Human leiomyosarcoma versus undifferentiated pleomorphic sarcoma: FFPE tumour proteome

Formalin-fixed, paraffin-embedded primary tumours resected from patients with leiomyosarcoma were compared with tumours from patients with undifferentiated pleomorphic sarcoma (UPS), using SWATH mass spectrometry. Leiomyosarcoma is a malignant tumour showing smooth muscle differentiation. UPS is diagnosed by exclusion, lacks a recognisable line of differentiation, and often contains many inflammatory cells.

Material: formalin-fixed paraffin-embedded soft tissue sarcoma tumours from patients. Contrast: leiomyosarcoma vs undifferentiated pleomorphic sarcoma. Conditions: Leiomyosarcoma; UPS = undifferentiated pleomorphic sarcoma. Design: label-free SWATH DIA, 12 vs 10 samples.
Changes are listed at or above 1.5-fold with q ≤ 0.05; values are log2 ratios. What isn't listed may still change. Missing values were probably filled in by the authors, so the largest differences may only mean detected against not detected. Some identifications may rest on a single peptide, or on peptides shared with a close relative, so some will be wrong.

Of 2921 proteins compared, 175 were higher and 168 lower in “Leiomyosarcoma” than in “UPS”.

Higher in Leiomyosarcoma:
gene	name	log2 ratio
TAGLN	Transgelin	+5.9
CNN1	Calponin-1	+5.7
MYLK	Myosin light chain kinase, smooth muscle	+5.3
MYL9	Myosin regulatory light polypeptide 9	+4.3
PBXIP1	Pre-B-cell leukemia transcription factor-interacting protein 1	+4.0
DES	Desmin	+2.9
NID1	Nidogen-1	+2.6
HSPB6	Heat shock protein beta-6	+2.5
PDLIM7	PDZ and LIM domain protein 7	+2.5
PDLIM3	PDZ and LIM domain protein 3	+2.4
CKB	Creatine kinase B-type	+2.3
SOD3	Extracellular superoxide dismutase [Cu-Zn]	+2.3
FLNA	Filamin-A	+2.3
MYL6	Myosin light polypeptide 6	+2.3
C11orf96	Uncharacterized protein C11orf96	+2.3
LPP	Lipoma-preferred partner	+2.2
SUSD2	Sushi domain-containing protein 2	+2.1
RBPMS	RNA-binding protein with multiple splicing	+2.1
TNC	Tenascin	+2.0
MYL6B	Myosin light chain 6B	+2.0
HAT1	Histone acetyltransferase type B catalytic subunit	+1.9
DSTN	Destrin	+1.9
MYH11	Myosin-11	+1.9
WDFY1	WD repeat and FYVE domain-containing protein 1	+1.9
BGN	Biglycan	+1.8
CALD1	Caldesmon	+1.8
PRELP	Prolargin	+1.8
SELENOM	Selenoprotein M	+1.8
SH3BGRL	Adapter SH3BGRL	+1.7
FLNC	Filamin-C	+1.7
EMILIN1	EMILIN-1	+1.7
SYNM	Synemin	+1.6
PPP1R14A	Protein phosphatase 1 regulatory subunit 14A	+1.6
LAMB2	Laminin subunit beta-2	+1.6
ITGB1	Integrin beta-1	+1.6
ENO2	Gamma-enolase	+1.5
SMTN	Smoothelin	+1.5
PGM5	Phosphoglucomutase-like protein 5	+1.5
ATP6V1D	V-type proton ATPase subunit D	+1.5
LAMC1	Laminin subunit gamma-1	+1.5
MAPK13/MAPK12	Mitogen-activated protein kinase 13	+1.5
ISYNA1	Inositol-3-phosphate synthase 1	+1.5
HSPB1	Heat shock protein beta-1	+1.4
NT5C2	Cytosolic purine 5'-nucleotidase	+1.4
PLP2	Proteolipid protein 2	+1.4
HSPG2	Basement membrane-specific heparan sulfate proteoglycan core protein	+1.4
FLNB	Filamin-B	+1.4
SLMAP	Sarcolemmal membrane-associated protein	+1.4
SIRT3	NAD-dependent protein deacetylase sirtuin-3, mitochondrial	+1.4
MYL12B/MYL12A	Myosin regulatory light chain 12B	+1.4
TPP2	Tripeptidyl-peptidase 2	+1.4
AOC3	Amine oxidase [copper-containing] 3	+1.4
RSU1	Ras suppressor protein 1	+1.3
CORO1B	Coronin-1B	+1.3
VCL	Vinculin	+1.3
COMMD9	COMM domain-containing protein 9	+1.3
FHL1	Four and a half LIM domains protein 1	+1.3
PTER	N-acetyltaurine hydrolase	+1.3
DNM1	Dynamin-1	+1.3
LMOD1	Leiomodin-1	+1.3
DPYSL4	Dihydropyrimidinase-related protein 4	+1.3
TCEAL3	Transcription elongation factor A protein-like 3	+1.3
ALDH1B1	Aldehyde dehydrogenase X, mitochondrial	+1.3
BAG2	BAG family molecular chaperone regulator 2	+1.3
CSRP1	Cysteine and glycine-rich protein 1	+1.2
CRYAB	Alpha-crystallin B chain	+1.2
TGFB1I1	Transforming growth factor beta-1-induced transcript 1 protein	+1.2
PSMD12	26S proteasome non-ATPase regulatory subunit 12	+1.2
MYL1	Myosin light chain 1/3, skeletal muscle isoform	+1.2
VWA1	von Willebrand factor A domain-containing protein 1	+1.2
MCAM	Cell surface glycoprotein MUC18	+1.2
ANXA6	Annexin A6	+1.2
ITGA5	Integrin alpha-5	+1.2
SHPK	Sedoheptulokinase	+1.2
RAD21	Double-strand-break repair protein rad21 homolog	+1.2
HSPB7	Heat shock protein beta-7	+1.1
COL4A1	Collagen alpha-1(IV) chain	+1.1
STT3A	Dolichyl-diphosphooligosaccharide--protein glycosyltransferase subunit STT3A	+1.1
TCF25	Ribosome quality control complex subunit TCF25	+1.1
NPTN	Neuroplastin	+1.1
SELENBP1	Methanethiol oxidase	+1.1
PARVA	Alpha-parvin	+1.1
GSTM1	Glutathione S-transferase Mu 1	+1.1
COL4A2	Collagen alpha-2(IV) chain	+1.1
YARS1	Tyrosine--tRNA ligase, cytoplasmic	+1.1
ILK	Scaffold protein ILK	+1.1
ACYP1	Acylphosphatase-1	+1.1
PALLD	Palladin	+1.0
CPPED1	Serine/threonine-protein phosphatase CPPED1	+1.0
ANK1	Ankyrin-1	+1.0
MSRB3	Methionine-R-sulfoxide reductase B3	+1.0
DPYSL3	Dihydropyrimidinase-related protein 3	+1.0
DRG1	Developmentally-regulated GTP-binding protein 1	+1.0
PRDX6	Peroxiredoxin-6	+1.0
SDHB	Succinate dehydrogenase [ubiquinone] iron-sulfur subunit, mitochondrial	+1.0
RBFOX2	RNA binding protein fox-1 homolog 2	+1.0
MYH10	Myosin-10	+1.0
TPM1	Tropomyosin alpha-1 chain	+1.0
MIF	Macrophage migration inhibitory factor	+1.0
SNCG	Gamma-synuclein	+1.0
BLOC1S1	Biogenesis of lysosome-related organelles complex 1 subunit 1	+1.0
HINT1	Adenosine 5'-monophosphoramidase HINT1	+1.0
AIMP2	Aminoacyl tRNA synthase complex-interacting multifunctional protein 2	+0.9
RRAS	Ras-related protein R-Ras	+0.9
MAP1B	Microtubule-associated protein 1B	+0.9
PPP1R12A	Protein phosphatase 1 regulatory subunit 12A	+0.9
DDT	D-dopachrome decarboxylase	+0.9
NAXE	NAD(P)H-hydrate epimerase	+0.9
LAMA4	Laminin subunit alpha-4	+0.9
MEAK7	MTOR-associated protein MEAK7	+0.9
CSRP2	Cysteine and glycine-rich protein 2	+0.9
PAK1	Serine/threonine-protein kinase PAK 1	+0.9
NID2	Nidogen-2	+0.9
ARPP19	cAMP-regulated phosphoprotein 19	+0.9
LAMA5	Laminin subunit alpha-5	+0.9
PPP1R12B	Protein phosphatase 1 regulatory subunit 12B	+0.9
JPT2	Jupiter microtubule associated homolog 2	+0.9
SYNJ2BP	Synaptojanin-2-binding protein	+0.9
TBCA	Tubulin-specific chaperone A	+0.9
RNASEH2C	Ribonuclease H2 subunit C	+0.9
DTYMK	Thymidylate kinase	+0.8
SNAP29	Synaptosomal-associated protein 29	+0.8
DDAH1	N(G),N(G)-dimethylarginine dimethylaminohydrolase 1	+0.8
PDLIM5	PDZ and LIM domain protein 5	+0.8
KPNA4	Importin subunit alpha-3	+0.8
MUC1	Mucin-1	+0.8
GIMAP1	GTPase IMAP family member 1	+0.8
DCTD	Deoxycytidylate deaminase	+0.8
CBFB	Core-binding factor subunit beta	+0.8
EPM2AIP1	EPM2A-interacting protein 1	+0.8
ALDH1A3	Retinaldehyde dehydrogenase 3	+0.8
GLIPR2	Golgi-associated plant pathogenesis-related protein 1	+0.8
CHMP4B	Charged multivesicular body protein 4b	+0.8
TBCE	Tubulin-specific chaperone E	+0.8
EHD2	EH domain-containing protein 2	+0.8
WNK1	Serine/threonine-protein kinase WNK1	+0.8
RPS23	Small ribosomal subunit protein uS12	+0.8
TNS1	Tensin-1	+0.8
PSMD8	26S proteasome non-ATPase regulatory subunit 8	+0.7
ABI3BP	Target of Nesh-SH3	+0.7
LMNB1	Lamin-B1	+0.7
PSPH	Phosphoserine phosphatase	+0.7
TXLNA	Alpha-taxilin	+0.7
PSMD7	26S proteasome non-ATPase regulatory subunit 7	+0.7
PRKDC	DNA-dependent protein kinase catalytic subunit	+0.7
STK26	Serine/threonine-protein kinase 26	+0.7
CC2D1A	Coiled-coil and C2 domain-containing protein 1A	+0.7
DYNLL2	Dynein light chain 2, cytoplasmic	+0.7
PANK4	4'-phosphopantetheine phosphatase	+0.7
CALM1/CALM2/CALM3	Calmodulin-1	+0.7
ABHD11	sn-1-specific diacylglycerol lipase ABHD11	+0.7
FAM50A	Protein FAM50A	+0.7
PTGFRN	Prostaglandin F2 receptor negative regulator	+0.7
SPARCL1	SPARC-like protein 1	+0.7
NDUFA7	NADH dehydrogenase [ubiquinone] 1 alpha subcomplex subunit 7	+0.7
TUBB3	Tubulin beta-3 chain	+0.7
NOL3	Nucleolar protein 3	+0.7
RTN1	Reticulon-1	+0.7
RPL8	Large ribosomal subunit protein uL2	+0.7
PAWR	PRKC apoptosis WT1 regulator protein	+0.7
GTF2F1	General transcription factor IIF subunit 1	+0.7
SART1	U4/U6.U5 tri-snRNP-associated protein 1	+0.6
HSPH1	Heat shock protein 105 kDa	+0.6
TERF2IP	Telomeric repeat-binding factor 2-interacting protein 1	+0.6
COPS5	COP9 signalosome complex subunit 5	+0.6
SLC25A6	ADP/ATP translocase 3	+0.6
TOM1	Target of Myb1 membrane trafficking protein	+0.6
IGFBP7	Insulin-like growth factor-binding protein 7	+0.6
ATP2B4	Plasma membrane calcium-transporting ATPase 4	+0.6
GNG12	Guanine nucleotide-binding protein G(I)/G(S)/G(O) subunit gamma-12	+0.6
CDKN2AIP	CDKN2A-interacting protein	+0.6
CSPG4	Chondroitin sulfate proteoglycan 4	+0.6
ENDOD1	Endonuclease domain-containing 1 protein	+0.6
MAOA	Amine oxidase [flavin-containing] A	+0.6
UBE2N	Ubiquitin-conjugating enzyme E2 N	+0.6

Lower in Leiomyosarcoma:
gene name	description	log2 ratio
F13A1	Coagulation factor XIII A chain	-2.4
ANXA1	Annexin A1	-1.9
UGDH	UDP-glucose 6-dehydrogenase	-1.8
CD14	Monocyte differentiation antigen CD14	-1.7
TYMP	Thymidine phosphorylase	-1.7
LCP1	Plastin-2	-1.7
LRP1	Prolow-density lipoprotein receptor-related protein 1	-1.6
ANXA2	Annexin A2	-1.6
CNDP2	Cytosolic non-specific dipeptidase	-1.6
IDH1	Isocitrate dehydrogenase [NADP] cytoplasmic	-1.6
PM20D2	Xaa-Arg dipeptidase	-1.6
FTL	Ferritin light chain	-1.6
CTSB	Cathepsin B	-1.6
CORO1A	Coronin-1A	-1.6
KCTD12	BTB/POZ domain-containing protein KCTD12	-1.5
FBN1	Fibrillin-1	-1.5
HCLS1	Hematopoietic lineage cell-specific protein	-1.5
H3-3A	Histone H3.3	-1.4
CD163	Scavenger receptor cysteine-rich type 1 protein M130	-1.4
ANXA11	Annexin A11	-1.4
PLS3	Plastin-3	-1.4
GNG10	Guanine nucleotide-binding protein G(I)/G(S)/G(O) subunit gamma-10	-1.3
PLD3	5'-3' exonuclease PLD3	-1.3
VIM	Vimentin	-1.3
AKR1B1	Aldo-keto reductase family 1 member B1	-1.3
WIPF1	WAS/WASL-interacting protein family member 1	-1.2
GMFG	Glia maturation factor gamma	-1.2
EFHD2	EF-hand domain-containing protein D2	-1.2
CHMP4A	Charged multivesicular body protein 4a	-1.2
PCSK1N	ProSAAS	-1.2
IARS2	Isoleucine--tRNA ligase, mitochondrial	-1.2
FCGR3A	Low affinity immunoglobulin gamma Fc region receptor III-A	-1.2
CRABP2	Cellular retinoic acid-binding protein 2	-1.2
TXNDC5	Thioredoxin domain-containing protein 5	-1.2
DNM2	Dynamin-2	-1.2
CTSD	Cathepsin D	-1.2
EEF2	Elongation factor 2	-1.2
LAP3	Cytosol aminopeptidase	-1.2
CTSC	Dipeptidyl peptidase 1	-1.2
FCER1G	High affinity immunoglobulin epsilon receptor subunit gamma	-1.1
IL4I1	L-amino-acid oxidase	-1.1
RCN3	Reticulocalbin-3	-1.1
MYL11	Myosin regulatory light chain 11	-1.1
THY1	Thy-1 membrane glycoprotein	-1.1
LAMP2	Lysosome-associated membrane glycoprotein 2	-1.1
SPTAN1	Spectrin alpha chain, non-erythrocytic 1	-1.1
DAB2	Disabled homolog 2	-1.1
FKBP9	Peptidyl-prolyl cis-trans isomerase FKBP9	-1.1
CNOT9	CCR4-NOT transcription complex subunit 9	-1.1
SNX2	Sorting nexin-2	-1.1
ATP6V1B2	V-type proton ATPase subunit B, brain isoform	-1.1
ARPC4	Actin-related protein 2/3 complex subunit 4	-1.1
MARCKS	Myristoylated alanine-rich C-kinase substrate	-1.1
MRC2	C-type mannose receptor 2	-1.0
ARPC1B	Actin-related protein 2/3 complex subunit 1B	-1.0
TPM3	Tropomyosin alpha-3 chain	-1.0
FKBP10	Peptidyl-prolyl cis-trans isomerase FKBP10	-1.0
YWHAE	14-3-3 protein epsilon	-1.0
IFI30	Gamma-interferon-inducible lysosomal thiol reductase	-1.0
HSP90AA4P	Putative heat shock protein HSP 90-alpha A4	-1.0
ACTR2	Actin-related protein 2	-1.0
SERPINB1	Leukocyte elastase inhibitor	-1.0
PEPD	Xaa-Pro dipeptidase	-1.0
ATP6V1A	V-type proton ATPase catalytic subunit A	-1.0
GNAI2	Guanine nucleotide-binding protein G(i) subunit alpha-2	-0.9
NAGK	N-acetyl-D-glucosamine kinase	-0.9
UGP2	UTP--glucose-1-phosphate uridylyltransferase	-0.9
P4HB	Protein disulfide-isomerase	-0.9
RFC3	Replication factor C subunit 3	-0.9
CLTC	Clathrin heavy chain 1	-0.9
CD44	CD44 antigen	-0.9
EEF1G	Elongation factor 1-gamma	-0.9
AKR1C1	Aldo-keto reductase family 1 member C1	-0.9
IMPDH1	Inosine-5'-monophosphate dehydrogenase 1	-0.9
ANPEP	Aminopeptidase N	-0.9
LAMP1	Lysosome-associated membrane glycoprotein 1	-0.9
SH3BGRL3	SH3 domain-binding glutamic acid-rich-like protein 3	-0.9
ACTR3	Actin-related protein 3	-0.9
TMOD3	Tropomodulin-3	-0.9
WAS	Actin nucleation-promoting factor WAS	-0.9
LSP1	Lymphocyte-specific protein 1	-0.9
CPVL	Probable serine carboxypeptidase CPVL	-0.9
ZC3H15	Zinc finger CCCH domain-containing protein 15	-0.9
S100A10	Protein S100-A10	-0.9
FSCN1	Fascin	-0.9
PSAP	Prosaposin	-0.8
SART3	Spliceosome associated factor 3, U4/U6 recycling protein	-0.8
ANXA7	Annexin A7	-0.8
NIBAN2	Protein Niban 2	-0.8
PLTP	Phospholipid transfer protein	-0.8
CLIC1	Chloride intracellular channel protein 1	-0.8
RAB1B	Ras-related protein Rab-1B	-0.8
RPLP0	Large ribosomal subunit protein uL10	-0.8
NAMPT	Nicotinamide phosphoribosyltransferase	-0.8
SNX1	Sorting nexin-1	-0.8
COTL1	Coactosin-like protein	-0.8
GCA	Grancalcin	-0.8
SEPTIN10	Septin-10	-0.8
AP2A2	AP-2 complex subunit alpha-2	-0.8
IQGAP1	Ras GTPase-activating-like protein IQGAP1	-0.8
TNFAIP8	Tumor necrosis factor alpha-induced protein 8	-0.8
VAT1	Synaptic vesicle membrane protein VAT-1 homolog	-0.8
USO1	General vesicular transport factor p115	-0.8
CAPZB	F-actin-capping protein subunit beta	-0.8
GLUD1	Glutamate dehydrogenase 1, mitochondrial	-0.8
NECAP2	Adaptin ear-binding coat-associated protein 2	-0.8
VCP	Transitional endoplasmic reticulum ATPase	-0.7
BLVRB	Flavin reductase (NADPH)	-0.7
PPP2R1B	Serine/threonine-protein phosphatase 2A 65 kDa regulatory subunit A beta isoform	-0.7
XPNPEP1	Xaa-Pro aminopeptidase 1	-0.7
PYCARD	Apoptosis-associated speck-like protein containing a CARD	-0.7
AIF1	Allograft inflammatory factor 1	-0.7
GMFB	Glia maturation factor beta	-0.7
GSTO1	Glutathione S-transferase omega-1	-0.7
MMP14	Matrix metalloproteinase-14	-0.7
RNPEP	Aminopeptidase B	-0.7
LAMTOR2	Ragulator complex protein LAMTOR2	-0.7
PGLS	6-phosphogluconolactonase	-0.7
PAFAH1B2	Platelet-activating factor acetylhydrolase IB subunit alpha2	-0.7
RPS16	Small ribosomal subunit protein uS9	-0.7
LGMN	Legumain	-0.7
ARPC2	Actin-related protein 2/3 complex subunit 2	-0.7
RAB35	Ras-related protein Rab-35	-0.7
SNX6	Sorting nexin-6	-0.7
HSP90AB1	Heat shock protein HSP 90-beta	-0.7
AK1	Adenylate kinase isoenzyme 1	-0.7
EEF1A1	Elongation factor 1-alpha 1	-0.7
RPS3	Small ribosomal subunit protein uS3	-0.7
PGM3	Phosphoacetylglucosamine mutase	-0.7
NPEPL1	Probable aminopeptidase NPEPL1	-0.7
CSTB	Cystatin-B	-0.7
HSP90AB4P	Putative heat shock protein HSP 90-beta 4	-0.7
PGD	6-phosphogluconate dehydrogenase, decarboxylating	-0.7
RAP2B	Ras-related protein Rap-2b	-0.7
SRM	Spermidine synthase	-0.7
P3H1	Prolyl 3-hydroxylase 1	-0.7
NANS	N-acetylneuraminate-9-phosphate synthase	-0.7
SERPINB6	Serpin B6	-0.7
RNH1	Ribonuclease inhibitor	-0.7
HAPLN1	Hyaluronan and proteoglycan link protein 1	-0.7
SNX3	Sorting nexin-3	-0.7
NNMT	Nicotinamide N-methyltransferase	-0.7
PLIN3	Perilipin-3	-0.7
PTBP1	Polypyrimidine tract-binding protein 1	-0.7
CALR	Calreticulin	-0.7
AP2A1	AP-2 complex subunit alpha-1	-0.7
TXNDC12	Thioredoxin domain-containing protein 12	-0.7
RHOG	Rho-related GTP-binding protein RhoG	-0.7
ARF3/ARF1	ADP-ribosylation factor 3	-0.6
ARPC3	Actin-related protein 2/3 complex subunit 3	-0.6
IGHG3	Immunoglobulin heavy constant gamma 3	-0.6
PTBP2	Polypyrimidine tract-binding protein 2	-0.6
SAR1A	Small COPII coat GTPase SAR1A	-0.6
DBN1	Drebrin	-0.6
CCT3	T-complex protein 1 subunit gamma	-0.6
FUCA1	Tissue alpha-L-fucosidase	-0.6
RPS6	Small ribosomal subunit protein eS6	-0.6
SCRN1	Secernin-1	-0.6
RPS2	Small ribosomal subunit protein uS5	-0.6
EIF4A1	Eukaryotic initiation factor 4A-I	-0.6
GANAB	Neutral alpha-glucosidase AB	-0.6
PRDX5	Peroxiredoxin-5, mitochondrial	-0.6
RSF1	Remodeling and spacing factor 1	-0.6
LRRC59	Leucine-rich repeat-containing protein 59	-0.6
NUDT5	ADP-sugar pyrophosphatase	-0.6
C1QC	Complement C1q subcomponent subunit C	-0.6
ATP6V1E1	V-type proton ATPase subunit E 1	-0.6
PSMD5	26S proteasome non-ATPase regulatory subunit 5	-0.6

The proteins higher in leiomyosarcoma form the smooth muscle contractile and adhesion apparatus: transgelin, calponin-1, MLCK, MYL9, desmin, MYH11, caldesmon, filamin-A and the integrin-linked kinase complex. Many of the proteins higher in UPS are markers of macrophages and leukocytes, such as CD14, CD163, plastin-2, coronin-1A and HCLS1. Part of this difference therefore reflects immune infiltration rather than the tumour cells themselves.